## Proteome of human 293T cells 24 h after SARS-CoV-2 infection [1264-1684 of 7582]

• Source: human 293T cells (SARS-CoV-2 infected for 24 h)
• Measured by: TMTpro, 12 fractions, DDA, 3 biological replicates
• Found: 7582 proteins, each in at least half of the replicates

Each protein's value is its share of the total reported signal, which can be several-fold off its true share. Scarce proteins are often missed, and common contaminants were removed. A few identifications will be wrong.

gene	protein name	share (%)
SPCS1	Signal peptidase complex subunit 1	0.017
ARPC4	Actin-related protein 2/3 complex subunit 4	0.017
CPSF7	Cleavage and polyadenylation specificity factor subunit 7	0.017
TMEM109	Voltage-gated monoatomic cation channel TMEM109	0.017
GLDC	Glycine dehydrogenase (decarboxylating), mitochondrial	0.017
TOMM34	Mitochondrial import receptor subunit TOM34	0.017
OGT	UDP-N-acetylglucosamine--peptide N-acetylglucosaminyltransferase 110 kDa subunit	0.017
TSR1	Pre-rRNA-processing protein TSR1 homolog	0.017
DDX56	Probable ATP-dependent RNA helicase DDX56	0.017
SLK	STE20-like serine/threonine-protein kinase	0.017
SDF4	45 kDa calcium-binding protein	0.017
ILKAP	Integrin-linked kinase-associated serine/threonine phosphatase 2C	0.017
CIAPIN1	Anamorsin	0.017
ALDH3A2	Aldehyde dehydrogenase family 3 member A2	0.017
RBBP7	Histone-binding protein RBBP7	0.017
PRRC1	Protein PRRC1	0.017
NT5DC1	5'-nucleotidase domain-containing protein 1	0.017
MRPL3	Large ribosomal subunit protein uL3m	0.017
ANXA11	Annexin A11	0.017
MOV10	Helicase MOV-10	0.017
UGP2	UTP--glucose-1-phosphate uridylyltransferase	0.017
CPSF1	Cleavage and polyadenylation specificity factor subunit 1	0.016
MPST	3-mercaptopyruvate sulfurtransferase	0.016
UHRF1	E3 ubiquitin-protein ligase UHRF1	0.016
NAA10	N-alpha-acetyltransferase 10	0.016
UBE2K	Ubiquitin-conjugating enzyme E2 K	0.016
SEH1L	Nucleoporin SEH1	0.016
METAP1	Methionine aminopeptidase 1	0.016
BAZ1A	Bromodomain adjacent to zinc finger domain protein 1A	0.016
CDK5	Cyclin-dependent kinase 5	0.016
TJP2	Tight junction protein 2	0.016
VTA1	Vacuolar protein sorting-associated protein VTA1 homolog	0.016
TSN	Translin	0.016
PPHLN1	Periphilin-1	0.016
ATP2B1	Plasma membrane calcium-transporting ATPase 1	0.016
IVD	Isovaleryl-CoA dehydrogenase, mitochondrial	0.016
MAPRE2	Microtubule-associated protein RP/EB family member 2	0.016
ME2	NAD-dependent malic enzyme, mitochondrial	0.016
RAB21	Ras-related protein Rab-21	0.016
EPB41	Protein 4.1	0.016
NUP85	Nuclear pore complex protein Nup85	0.016
PPP1CA	Serine/threonine-protein phosphatase PP1-alpha catalytic subunit	0.016
AP1M1	AP-1 complex subunit mu-1	0.016
TMOD3	Tropomodulin-3	0.016
NXF1	Nuclear RNA export factor 1	0.016
CORO1B	Coronin-1B	0.016
GTF3C4	General transcription factor 3C polypeptide 4	0.016
RBM34	RNA-binding protein 34	0.016
CAB39	Calcium-binding protein 39	0.016
RAB10	Ras-related protein Rab-10	0.016
DBNL	Drebrin-like protein	0.016
TXNRD1	Thioredoxin reductase 1, cytoplasmic	0.016
ACBD3	Golgi resident protein GCP60	0.016
GATAD2A	Transcriptional repressor p66-alpha	0.016
AQR	RNA helicase aquarius	0.016
KCTD12	BTB/POZ domain-containing protein KCTD12	0.016
TIMM50	Mitochondrial import inner membrane translocase subunit TIM50	0.016
PSMB6	Proteasome subunit beta type-6	0.016
DIDO1	Death-inducer obliterator 1	0.016
DOCK7	Dedicator of cytokinesis protein 7	0.016
PPP1R10	Serine/threonine-protein phosphatase 1 regulatory subunit 10	0.016
RPL7L1	Ribosomal protein uL30-like	0.016
CAPNS1	Calpain small subunit 1	0.016
MYO1D	Unconventional myosin-Id	0.016
SLC25A24	Mitochondrial adenyl nucleotide antiporter SLC25A24	0.016
MOGS	Mannosyl-oligosaccharide glucosidase	0.016
MRPL37	Large ribosomal subunit protein mL37	0.016
ADNP	Activity-dependent neuroprotector homeobox protein	0.016
ZC3H18	Zinc finger CCCH domain-containing protein 18	0.016
FLOT1	Flotillin-1	0.016
WDR46	WD repeat-containing protein 46	0.016
BCCIP	BRCA2 and CDKN1A-interacting protein	0.016
DNAJC9	DnaJ homolog subfamily C member 9	0.016
SLC12A2	Solute carrier family 12 member 2	0.016
NLN	Neurolysin, mitochondrial	0.016
SGPL1	Sphingosine-1-phosphate lyase 1	0.016
CAST	Calpastatin	0.016
ABHD10	Palmitoyl-protein thioesterase ABHD10, mitochondrial	0.016
ACOT1	Acyl-coenzyme A thioesterase 1	0.016
MCCC2	Methylcrotonoyl-CoA carboxylase beta chain, mitochondrial	0.016
CFL2	Cofilin-2	0.016
PHIP	PH-interacting protein	0.016
MMS19	MMS19 nucleotide excision repair protein homolog	0.016
XPOT	Exportin-T	0.016
FAM162A	Protein FAM162A	0.016
NPC2	NPC intracellular cholesterol transporter 2	0.016
RPF2	Ribosome production factor 2 homolog	0.016
HDAC1	Histone deacetylase 1	0.016
CDC27	Cell division cycle protein 27 homolog	0.016
NDUFA6	NADH dehydrogenase [ubiquinone] 1 alpha subcomplex subunit 6	0.016
PPP1R7	Protein phosphatase 1 regulatory subunit 7	0.015
RRP15	RRP15-like protein	0.015
RPS6KA3	Ribosomal protein S6 kinase alpha-3	0.015
MRPS22	Small ribosomal subunit protein mS22	0.015
DHX16	Pre-mRNA-splicing factor ATP-dependent RNA helicase DHX16	0.015
EIF4G3	Eukaryotic translation initiation factor 4 gamma 3	0.015
ADSS2	Adenylosuccinate synthetase isozyme 2	0.015
PKN2	Serine/threonine-protein kinase N2	0.015
SPART	Spartin	0.015
PPP2R2A	Serine/threonine-protein phosphatase 2A 55 kDa regulatory subunit B alpha isoform	0.015
EEF1E1	Eukaryotic translation elongation factor 1 epsilon-1	0.015
FAM98B	Protein FAM98B	0.015
PDAP1	28 kDa heat- and acid-stable phosphoprotein	0.015
CCDC124	Coiled-coil domain-containing protein 124	0.015
REEP5	Receptor expression-enhancing protein 5	0.015
TMA16	Translation machinery-associated protein 16	0.015
FADS2	Acyl-CoA 6-desaturase	0.015
GATAD2B	Transcriptional repressor p66-beta	0.015
MTCH1	Mitochondrial carrier homolog 1	0.015
SLC25A10	Mitochondrial dicarboxylate carrier	0.015
RAVER1	Ribonucleoprotein PTB-binding 1	0.015
TRRAP	Transformation/transcription domain-associated protein	0.015
SAMM50	Sorting and assembly machinery component 50 homolog	0.015
TRIP13	Pachytene checkpoint protein 2 homolog	0.015
NUDT5	ADP-sugar pyrophosphatase	0.015
SAR1A	Small COPII coat GTPase SAR1A	0.015
PTPN11	Tyrosine-protein phosphatase non-receptor type 11	0.015
TOMM20	Mitochondrial import receptor subunit TOM20 homolog	0.015
PCK2	Phosphoenolpyruvate carboxykinase [GTP], mitochondrial	0.015
PSMD7	26S proteasome non-ATPase regulatory subunit 7	0.015
TPD52L2	Tumor protein D54	0.015
SLC25A6	ADP/ATP translocase 3	0.015
YTHDF2	YTH domain-containing family protein 2	0.015
DDX52	Probable ATP-dependent RNA helicase DDX52	0.015
TUBA4A	Tubulin alpha-4A chain	0.015
MRPS28	Small ribosomal subunit protein bS1m	0.015
ERO1A	ERO1-like protein alpha	0.015
PAF1	RNA polymerase II-associated factor 1 homolog	0.015
GRHPR	Glyoxylate reductase/hydroxypyruvate reductase	0.015
ATP5F1E	ATP synthase F(1) complex subunit epsilon, mitochondrial	0.015
ANXA4	Annexin A4	0.015
MRE11	Double-strand break repair protein MRE11	0.015
CHTOP	Chromatin target of PRMT1 protein	0.015
SRPK1	SRSF protein kinase 1	0.015
IQGAP2	Ras GTPase-activating-like protein IQGAP2	0.015
KIF4A	Chromosome-associated kinesin KIF4A	0.015
BAG6	Large proline-rich protein BAG6	0.015
FAU	Ubiquitin-like FUBI-ribosomal protein eS30 fusion protein	0.015
ATP6V1C1	V-type proton ATPase subunit C 1	0.015
LARP4B	La-related protein 4B	0.015
MTHFD2	Bifunctional methylenetetrahydrofolate dehydrogenase/cyclohydrolase, mitochondrial	0.015
GLS	Glutaminase kidney isoform, mitochondrial	0.015
RNF20	E3 ubiquitin-protein ligase BRE1A	0.015
TRIP12	E3 ubiquitin-protein ligase TRIP12	0.015
PDHX	Pyruvate dehydrogenase protein X component, mitochondrial	0.015
ACP1	Low molecular weight phosphotyrosine protein phosphatase	0.015
ZC3H11A	Zinc finger CCCH domain-containing protein 11A	0.015
PTCD3	Small ribosomal subunit protein mS39	0.015
HMOX2	Heme oxygenase 2	0.015
DHCR7	7-dehydrocholesterol reductase	0.015
UBE2D2	Ubiquitin-conjugating enzyme E2 D2	0.015
FHL1	Four and a half LIM domains protein 1	0.015
IDH3G	Isocitrate dehydrogenase [NAD] subunit gamma, mitochondrial	0.015
LAMB1	Laminin subunit beta-1	0.015
ECI1	Enoyl-CoA delta isomerase 1, mitochondrial	0.015
PAK1IP1	p21-activated protein kinase-interacting protein 1	0.015
POLD1	DNA polymerase delta catalytic subunit	0.015
EML4	Echinoderm microtubule-associated protein-like 4	0.015
HAT1	Histone acetyltransferase type B catalytic subunit	0.014
NOC4L	Nucleolar complex protein 4 homolog	0.014
MRPL46	Large ribosomal subunit protein mL46	0.014
TMED7	Transmembrane emp24 domain-containing protein 7	0.014
POP1	Ribonucleases P/MRP protein subunit POP1	0.014
TARS2	Threonine--tRNA ligase, mitochondrial	0.014
NOVA2	RNA-binding protein Nova-2	0.014
TCAF1	TRPM8 channel-associated factor 1	0.014
PRKAR1A	cAMP-dependent protein kinase type I-alpha regulatory subunit	0.014
NAXE	NAD(P)H-hydrate epimerase	0.014
ALDH4A1	Delta-1-pyrroline-5-carboxylate dehydrogenase, mitochondrial	0.014
ZYX	Zyxin	0.014
NTPCR	Cancer-related nucleoside-triphosphatase	0.014
GAPVD1	GTPase-activating protein and VPS9 domain-containing protein 1	0.014
COLGALT1	Procollagen galactosyltransferase 1	0.014
GCC2	GRIP and coiled-coil domain-containing protein 2	0.014
ISOC1	Isochorismatase domain-containing protein 1	0.014
ANP32E	Acidic leucine-rich nuclear phosphoprotein 32 family member E	0.014
AK3	GTP:AMP phosphotransferase AK3, mitochondrial	0.014
OCIAD1	OCIA domain-containing protein 1	0.014
AK1	Adenylate kinase isoenzyme 1	0.014
SNAP23	Synaptosomal-associated protein 23	0.014
LRBA	Lipopolysaccharide-responsive and beige-like anchor protein	0.014
TRA2A	Transformer-2 protein homolog alpha	0.014
SNX6	Sorting nexin-6	0.014
COTL1	Coactosin-like protein	0.014
GPS1	COP9 signalosome complex subunit 1	0.014
PRPSAP2	Phosphoribosyl pyrophosphate synthase-associated protein 2	0.014
HDGFL2	Hepatoma-derived growth factor-related protein 2	0.014
PCM1	Pericentriolar material 1 protein	0.014
TMEM43	Transmembrane protein 43	0.014
TRIR	Telomerase RNA component interacting RNase	0.014
DPYSL2	Dihydropyrimidinase-related protein 2	0.014
PAM16	Mitochondrial import inner membrane translocase subunit TIM16	0.014
CNDP2	Cytosolic non-specific dipeptidase	0.014
CA2	Carbonic anhydrase 2	0.014
OXA1L	Mitochondrial inner membrane protein OXA1L	0.014
AKAP1	A-kinase anchor protein 1, mitochondrial	0.014
NEFM	Neurofilament medium polypeptide	0.014
RAB18	Ras-related protein Rab-18	0.014
NAPA	Alpha-soluble NSF attachment protein	0.014
SCFD1	Sec1 family domain-containing protein 1	0.014
CYRIB	CYFIP-related Rac1 interactor B	0.014
H3-3A	Histone H3.3	0.014
RRP9	U3 small nucleolar RNA-interacting protein 2	0.014
PABPC1	Polyadenylate-binding protein 1	0.014
CHAMP1	Chromosome alignment-maintaining phosphoprotein 1	0.014
RAI14	Ankycorbin	0.014
SOD2	Superoxide dismutase [Mn], mitochondrial	0.014
MAP1B	Microtubule-associated protein 1B	0.014
RAB8A	Ras-related protein Rab-8A	0.014
TP53	Cellular tumor antigen p53	0.014
NME2	Nucleoside diphosphate kinase B	0.014
MICOS13	MICOS complex subunit MIC13	0.014
MYO18A	Unconventional myosin-XVIIIa	0.014
ABCB7	Iron-sulfur clusters transporter ABCB7, mitochondrial	0.014
LEMD3	Inner nuclear membrane protein Man1	0.014
GNAS	Guanine nucleotide-binding protein G(s) subunit alpha isoforms XLas	0.014
VAT1	Synaptic vesicle membrane protein VAT-1 homolog	0.014
CMAS	N-acylneuraminate cytidylyltransferase	0.014
ERLIN1	Erlin-1	0.014
DRG2	Developmentally-regulated GTP-binding protein 2	0.014
GNS	N-acetylglucosamine-6-sulfatase	0.014
SQLE	Squalene monooxygenase	0.014
POLR1B	DNA-directed RNA polymerase I subunit RPA2	0.014
MYCBP2	E3 ubiquitin-protein ligase MYCBP2	0.014
GTF3C3	General transcription factor 3C polypeptide 3	0.014
SEC16A	Protein transport protein Sec16A	0.014
ALCAM	CD166 antigen	0.014
MRPS31	Small ribosomal subunit protein mS31	0.014
TSNAX	Translin-associated protein X	0.014
NSA2	Ribosome biogenesis protein NSA2 homolog	0.014
PRP4K	Serine/threonine-protein kinase PRP4 homolog	0.014
SRI	Sorcin	0.014
QDPR	Dihydropteridine reductase	0.014
PTMS	Parathymosin	0.014
EIF2B4	Translation initiation factor eIF2B subunit delta	0.014
SURF6	Surfeit locus protein 6	0.014
SEC23A	Protein transport protein Sec23A	0.014
ENO2	Gamma-enolase	0.014
PLOD1	Procollagen-lysine,2-oxoglutarate 5-dioxygenase 1	0.014
ATP5MG	ATP synthase F(0) complex subunit g, mitochondrial	0.014
TWF1	Twinfilin-1	0.014
HSDL2	Hydroxysteroid dehydrogenase-like protein 2	0.014
EEF1A2	Elongation factor 1-alpha 2	0.014
THOC3	THO complex subunit 3	0.014
THOP1	Thimet oligopeptidase	0.014
PGM3	Phosphoacetylglucosamine mutase	0.014
UCHL5	Ubiquitin carboxyl-terminal hydrolase isozyme L5	0.014
TTC19	Tetratricopeptide repeat protein 19, mitochondrial	0.014
ARL6IP1	ADP-ribosylation factor-like protein 6-interacting protein 1	0.014
ARID3A	AT-rich interactive domain-containing protein 3A	0.014
DNM2	Dynamin-2	0.014
GALNT7	N-acetylgalactosaminyltransferase 7	0.014
SMN1	Survival motor neuron protein	0.014
RBBP6	E3 ubiquitin-protein ligase RBBP6	0.013
UTP18	U3 small nucleolar RNA-associated protein 18 homolog	0.013
CSNK2B	Casein kinase II subunit beta	0.013
PBK	Lymphokine-activated killer T-cell-originated protein kinase	0.013
PFKM	ATP-dependent 6-phosphofructokinase, muscle type	0.013
LIMS1	LIM and senescent cell antigen-like-containing domain protein 1	0.013
CEP170	Centrosomal protein of 170 kDa	0.013
TBC1D15	TBC1 domain family member 15	0.013
TMX2	Thioredoxin-related transmembrane protein 2	0.013
EDC3	Enhancer of mRNA-decapping protein 3	0.013
XRCC1	DNA repair protein XRCC1	0.013
DCAF13	DDB1- and CUL4-associated factor 13	0.013
IGF2BP3	Insulin-like growth factor 2 mRNA-binding protein 3	0.013
UQCRFS1	Cytochrome b-c1 complex subunit Rieske, mitochondrial	0.013
CHMP2B	Charged multivesicular body protein 2b	0.013
DHX37	Probable ATP-dependent RNA helicase DHX37	0.013
WDR70	WD repeat-containing protein 70	0.013
ETFDH	Electron transfer flavoprotein-ubiquinone oxidoreductase, mitochondrial	0.013
GLYR1	Cytokine-like nuclear factor N-PAC	0.013
AARS2	Alanine--tRNA ligase, mitochondrial	0.013
LAMP2	Lysosome-associated membrane glycoprotein 2	0.013
YARS2	Tyrosine--tRNA ligase, mitochondrial	0.013
POLA1	DNA polymerase alpha catalytic subunit	0.013
DNAAF5	Dynein axonemal assembly factor 5	0.013
GSTK1	Glutathione S-transferase kappa 1	0.013
RCN2	Reticulocalbin-2	0.013
PIGT	GPI-anchor transamidase component PIGT	0.013
NVL	Nuclear valosin-containing protein-like	0.013
UTP4	U3 small nucleolar RNA-associated protein 4 homolog	0.013
MIPEP	Mitochondrial intermediate peptidase	0.013
HMOX1	Heme oxygenase 1	0.013
COPS5	COP9 signalosome complex subunit 5	0.013
KDM3B	Lysine-specific demethylase 3B	0.013
DIMT1	Dimethyladenosine transferase	0.013
PPP1R12A	Protein phosphatase 1 regulatory subunit 12A	0.013
TXLNG	Gamma-taxilin	0.013
CHD1	Chromodomain-helicase-DNA-binding protein 1	0.013
ZW10	Centromere/kinetochore protein zw10 homolog	0.013
CPSF2	Cleavage and polyadenylation specificity factor subunit 2	0.013
MORF4L1	Mortality factor 4-like protein 1	0.013
TNPO3	Transportin-3	0.013
CBX1	Chromobox protein homolog 1	0.013
NUP54	Nucleoporin p54	0.013
MRPS5	Small ribosomal subunit protein uS5m	0.013
HSD17B11	Estradiol 17-beta-dehydrogenase 11	0.013
TMED2	Transmembrane emp24 domain-containing protein 2	0.013
PSAP	Prosaposin	0.013
DHX29	ATP-dependent RNA helicase DHX29	0.013
TOR1AIP1	Torsin-1A-interacting protein 1	0.013
RAD21	Double-strand-break repair protein rad21 homolog	0.013
VIL1	Villin-1	0.013
ESYT2	Extended synaptotagmin-2	0.013
ATAD1	Outer mitochondrial transmembrane helix translocase	0.013
CETN2	Centrin-2	0.013
HSPBP1	Hsp70-binding protein 1	0.013
KIF2C	Kinesin-like protein KIF2C	0.013
PCBD1	Pterin-4-alpha-carbinolamine dehydratase	0.013
NAP1L4	Nucleosome assembly protein 1-like 4	0.013
GPKOW	G-patch domain and KOW motifs-containing protein	0.013
MTPAP	Poly(A) RNA polymerase, mitochondrial	0.013
MAIP1	m-AAA protease-interacting protein 1, mitochondrial	0.013
CNPY2	Protein canopy homolog 2	0.013
RHEB	GTP-binding protein Rheb	0.013
NIFK	MKI67 FHA domain-interacting nucleolar phosphoprotein	0.013
RAB35	Ras-related protein Rab-35	0.013
LIMA1	LIM domain and actin-binding protein 1	0.013
PAPOLA	Poly(A) polymerase alpha	0.013
TIPRL	TIP41-like protein	0.013
PDCL3	Phosducin-like protein 3	0.013
GTF3C2	General transcription factor 3C polypeptide 2	0.013
TP53BP1	TP53-binding protein 1	0.013
RFC2	Replication factor C subunit 2	0.013
UTP11	Probable U3 small nucleolar RNA-associated protein 11	0.013
GORASP2	Golgi reassembly-stacking protein 2	0.013
DFFA	DNA fragmentation factor subunit alpha	0.013
TM9SF4	Transmembrane 9 superfamily member 4	0.013
NIPSNAP2	Protein NipSnap homolog 2	0.013
PGLS	6-phosphogluconolactonase	0.013
SGTA	Small glutamine-rich tetratricopeptide repeat-containing protein alpha	0.013
AHCTF1	Protein ELYS	0.012
TBC1D4	TBC1 domain family member 4	0.012
PPIH	Peptidyl-prolyl cis-trans isomerase H	0.012
UBFD1	Ubiquitin domain-containing protein UBFD1	0.012
DAP3	Small ribosomal subunit protein mS29	0.012
TSPAN6	Tetraspanin-6	0.012
SUPV3L1	ATP-dependent RNA helicase SUPV3L1, mitochondrial	0.012
RTF1	RNA polymerase-associated protein RTF1 homolog	0.012
NDUFB4	NADH dehydrogenase [ubiquinone] 1 beta subcomplex subunit 4	0.012
PAK2	Serine/threonine-protein kinase PAK 2	0.012
PAFAH1B3	Platelet-activating factor acetylhydrolase IB subunit alpha1	0.012
DNAJC11	DnaJ homolog subfamily C member 11	0.012
PNO1	RNA-binding protein PNO1	0.012
COX6C	Cytochrome c oxidase subunit 6C	0.012
CERS2	Ceramide synthase 2	0.012
SCPEP1	Retinoid-inducible serine carboxypeptidase	0.012
ASCC3	Activating signal cointegrator 1 complex subunit 3	0.012
PGP	Glycerol-3-phosphate phosphatase	0.012
DDX50	ATP-dependent RNA helicase DDX50	0.012
RPRD1B	Regulation of nuclear pre-mRNA domain-containing protein 1B	0.012
CZIB	CXXC motif containing zinc binding protein	0.012
DNAJC3	DnaJ homolog subfamily C member 3	0.012
ALDH5A1	Succinate-semialdehyde dehydrogenase, mitochondrial	0.012
CDK11B	Cyclin-dependent kinase 11B	0.012
NPLOC4	Nuclear protein localization protein 4 homolog	0.012
SEC24A	Protein transport protein Sec24A	0.012
PTPRF	Receptor-type tyrosine-protein phosphatase F	0.012
DDX41	Probable ATP-dependent RNA helicase DDX41	0.012
PGRMC2	Membrane-associated progesterone receptor component 2	0.012
HDHD5	Haloacid dehalogenase-like hydrolase domain-containing 5	0.012
POGZ	Pogo transposable element with ZNF domain	0.012
GTF3C5	General transcription factor 3C polypeptide 5	0.012
RBM42	RNA-binding protein 42	0.012
GALNT2	Polypeptide N-acetylgalactosaminyltransferase 2	0.012
RPS28	Small ribosomal subunit protein eS28	0.012
PELP1	Proline-, glutamic acid- and leucine-rich protein 1	0.012
BPTF	Nucleosome-remodeling factor subunit BPTF	0.012
DHX38	Pre-mRNA-splicing factor ATP-dependent RNA helicase PRP16	0.012
SNRPB2	U2 small nuclear ribonucleoprotein B''	0.012
RBM27	RNA-binding protein 27	0.012
DNAJB1	DnaJ homolog subfamily B member 1	0.012
NOSIP	Nitric oxide synthase-interacting protein	0.012
CELF1	CUGBP Elav-like family member 1	0.012
FKBP8	Peptidyl-prolyl cis-trans isomerase FKBP8	0.012
LTN1	E3 ubiquitin-protein ligase listerin	0.012
BOLA2	BolA-like protein 2	0.012
SRCAP	Helicase SRCAP	0.012
PSME2	Proteasome activator complex subunit 2	0.012
TUBGCP2	Gamma-tubulin complex component 2	0.012
CSTF2	Cleavage stimulation factor subunit 2	0.012
MRPL13	Large ribosomal subunit protein uL13m	0.012
RAB3GAP1	Rab3 GTPase-activating protein catalytic subunit	0.012
OSBP	Oxysterol-binding protein 1	0.012
COA7	Cytochrome c oxidase assembly factor 7	0.012
NUP88	Nuclear pore complex protein Nup88	0.012
ATP5F1D	ATP synthase F(1) complex subunit delta, mitochondrial	0.012
TIMM13	Mitochondrial import inner membrane translocase subunit Tim13	0.012
LAS1L	Ribosomal biogenesis protein LAS1L	0.012
USP39	Ubiquitin carboxyl-terminal hydrolase 39	0.012
GTF2F2	General transcription factor IIF subunit 2	0.012
FAM136A	Protein FAM136A	0.012
CHID1	Chitinase domain-containing protein 1	0.012
POLR1E	DNA-directed RNA polymerase I subunit RPA49	0.012
FAF1	FAS-associated factor 1	0.012
HNRNPLL	Heterogeneous nuclear ribonucleoprotein L-like	0.012
PRMT3	Protein arginine N-methyltransferase 3	0.012
GOLGA2	Golgin subfamily A member 2	0.012
TXNDC17	Thioredoxin domain-containing protein 17	0.012
LAMC1	Laminin subunit gamma-1	0.012
KIF23	Kinesin-like protein KIF23	0.012
STOM	Stomatin	0.012
LMO7	LIM domain only protein 7	0.012
POLRMT	DNA-directed RNA polymerase, mitochondrial	0.012
CARS1	Cysteine--tRNA ligase, cytoplasmic	0.012
ARFIP1	Arfaptin-1	0.012
SEPTIN11	Septin-11	0.012
MPI	Mannose-6-phosphate isomerase	0.012
ROCK2	Rho-associated protein kinase 2	0.012
HEATR3	HEAT repeat-containing protein 3	0.012
SLC27A4	Long-chain fatty acid transport protein 4	0.012
ADK	Adenosine kinase	0.012
GPATCH4	G patch domain-containing protein 4	0.012
ILK	Scaffold protein ILK	0.012
CISD1	CDGSH iron-sulfur domain-containing protein 1	0.012
NOL9	Polynucleotide 5'-hydroxyl-kinase NOL9	0.012
AASS	Alpha-aminoadipic semialdehyde synthase, mitochondrial	0.012
ARPC5	Actin-related protein 2/3 complex subunit 5	0.012
TUBB6	Tubulin beta-6 chain	0.012
AIP	AH receptor-interacting protein	0.012